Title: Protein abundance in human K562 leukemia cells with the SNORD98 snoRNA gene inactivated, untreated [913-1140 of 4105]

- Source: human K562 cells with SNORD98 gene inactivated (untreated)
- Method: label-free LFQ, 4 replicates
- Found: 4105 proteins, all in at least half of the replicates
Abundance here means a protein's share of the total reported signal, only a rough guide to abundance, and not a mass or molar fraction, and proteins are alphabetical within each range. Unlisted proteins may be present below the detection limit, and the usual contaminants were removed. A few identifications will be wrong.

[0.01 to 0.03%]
symbol	accession
ABHD14B	Q96IU4
ACOT7	O00154
ACP1	P24666
ACY1	Q03154
ADAR	P55265
AGPAT1	Q99943
AGPS	O00116
AK1	P00568
AKR1C1	Q04828
AKR7A2	O43488
ALDH18A1	P54886
ANK1	P16157
ANKLE2	Q86XL3
ANXA5	P08758
ANXA7	P20073
AP1B1	Q10567
AP2M1	Q96CW1
ARHGEF2	Q92974
ARID3A	Q99856
ARPC2	O15144
ASH2L	Q9UBL3
ATP1B3	P54709
ATP6V1B2	P21281
BAG2	O95816
BAG6	P46379
BCLAF1	Q9NYF8
BPNT1	O95861
BZW1	Q7L1Q6
CA8	P35219
CAVIN1	Q6NZI2
CCDC47	Q96A33
CD63	P08962
CDC34	P49427
CDK16	Q00536
CHCHD3	Q9NX63
CHD4	Q14839
CIRBP	Q14011
CISD1	Q9NZ45
CKAP5	Q14008
COPG1	Q9Y678
CORO1B	Q9BR76
COTL1	Q14019
CPSF3	Q9UKF6
CPSF7	Q8N684
CSDE1	O75534
CSNK2A1/CSNK2A3	P68400
CSNK2B	P67870
CTH	P32929
CTPS1	P17812
CTSZ	Q9UBR2
CTTN	Q14247
CYB5B	O43169
CYRIB	Q9NUQ9
DARS2	Q6PI48
DDI2	Q5TDH0
DDX19A	Q9NUU7
DDX42	Q86XP3
DDX46	A0A0C4DG89
DHCR7	Q9UBM7
DNAJC9	Q8WXX5
DPM1	O60762
DPP3	Q9NY33
ECI1	P42126
ECI2	O75521
ECPAS	Q5VYK3
EDC4	Q6P2E9
EHD1	Q9H4M9
EIF1AX/EIF1AY	P47813
EIF2B3	Q9NR50
EIF3H	O15372
EIF3L	Q9Y262
EIF4A2	Q14240
ELOB	Q15370
EMG1	Q92979
EXOSC3	Q9NQT5
EXOSC4	Q9NPD3
EXOSC8	Q96B26
FAHD2A	Q96GK7
FDXR	P22570
FHL3	Q13643
FIP1L1	Q6UN15
FKBP8	Q14318
FLNB	O75369
FXR2	P51116
G3BP2	Q9UN86
GALE	Q14376
GALM	Q96C23
GGCT	O75223
GHITM	Q9H3K2
GNL3	Q9BVP2
GRWD1	Q9BQ67
H2AC6/H2AC25/H2AC4	Q93077
HDAC2	Q92769
HK1	P19367
HNRNPUL1	Q9BUJ2
HP1BP3	Q5SSJ5
HSD17B4	P51659
HSPA4L	O95757
IDH1	O75874
IFITM3	Q01628
IMPDH1	P20839
IPO11	Q9UI26
IPO4	Q8TEX9
IPO9	Q96P70
IQGAP2	Q13576
KDM1A	O60341
KPNA4	O00629
LAMP1	P11279
LMAN2	Q12907
LMNB2	Q03252
LSM8	O95777
MAD2L1	Q13257
MAGEB2	O15479
MAP1LC3B/MAP1LC3B2/MAP1LC3A	Q9GZQ8
MAP2K2	P36507
MARCKSL1	P49006
MICU2	Q8IYU8
MOB1A	Q9H8S9
MSH2	P43246
MTDH	Q86UE4
MTREX	P42285
MYDGF	Q969H8
MYL12A/MYL12B/MYL9	P19105
MYL6	P60660
NDUFS2	O75306
NIFK	Q9BYG3
NOP2	P46087
NQO1	P15559
NSFL1C	Q9UNZ2
NUDCD2	Q8WVJ2
NUDT21	O43809
NUP155	O75694
NUP214	P35658
NUP43	Q8NFH3
NUP54	Q7Z3B4
NUP62	P37198
OXCT1	P55809
PAFAH1B1	P43034
PAFAH1B3	Q15102
PBK	Q96KB5
PCK2	Q16822
PCNP	Q8WW12
PDAP1	Q13442
PDHB	P11177
PDLIM5	Q96HC4
PDXK	O00764
PFKL	P17858
PGAM5	Q96HS1
PGRMC2	O15173
PI4K2A	Q9BTU6
PMPCB	O75439
POLDIP2	Q9Y2S7
POLR2H	P52434
PPID	Q08752
PPP2R2A	P63151
PPP6C	O00743
PPT1	P50897
PPWD1	Q96BP3
PQBP1	O60828
PREP	P48147
PRKAR2B	P31323
PRPF40A	O75400
PSMD6	Q15008
PSMD8	P48556
PSMG1	O95456
PSPC1	Q8WXF1
PTBP3	O95758
PTPN1	P18031
PWP1	Q13610
PWP2	Q15269
RAB1B	Q9H0U4
RAB24	Q969Q5
RANGAP1	P46060
RAVER1	Q8IY67
RBM25	P49756
RBM28	Q9NW13
RER1	O15258
RFC2	P35250
RHAG	Q02094
RPS27L	Q71UM5
SCCPDH	Q8NBX0
SEC24C	P53992
SEPTIN11	Q9NVA2
SERPINB9	P50453
SH3BGRL3	Q9H299
SLC38A2	Q96QD8
SLC4A7	Q9Y6M7
SLC7A5	Q01650
SMAD4	Q13485
SMARCA4	P51532
SNRNP40	Q96DI7
SNRPA1	P09661
SNRPG	P62308
SNW1	Q13573
SRPRA	P08240
SRSF5	Q13243
STAT5B	P51692
STK24	Q9Y6E0
STOML2	Q9UJZ1
STT3A	P46977
SUCLG1	P53597
SUGT1	Q9Y2Z0
SUMO1/SUMO1P1	P63165
SYNGR2	O43760
TBL3	Q12788
TECR	Q9NZ01
TIMM23	O14925
TNPO3	Q9Y5L0
TOP2B	Q02880
TRIM23	P36406
TRIP6	Q15654
TTC1	Q99614
TUBB4A	P04350
U2SURP	O15042
UBA6	A0AVT1
UBE2O	Q9C0C9
UBXN1	Q04323
UMPS	P11172
UQCRFS1/UQCRFS1P1	P47985
USO1	O60763
USP39	Q53GS9
VPS26A	O75436
VPS29	Q9UBQ0
WDR43	Q15061
YWHAH	Q04917
ZFYVE19	Q96K21
ZNF326	Q5BKZ1
ZRANB2	O95218